UTP18, UTP18 small subunit processome component, Sus scrofa

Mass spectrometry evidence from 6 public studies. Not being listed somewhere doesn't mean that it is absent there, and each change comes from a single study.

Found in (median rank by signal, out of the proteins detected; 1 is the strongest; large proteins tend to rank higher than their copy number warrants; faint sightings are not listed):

granulosa cells — #2200 of 4300 (1 study)
pancreatic ductal organoids — #3100 of 8300 (1 study)
cecum — #2200 of 3500 (1 study)
jejunum — #2300 of 3500 (1 study)
proximal colon — #2400 of 3500 (1 study)
anterior pituitary cells — #3300 of 6400 (1 study)
pancreas — #3500 of 6500 (2 studies, 3100 to 4000)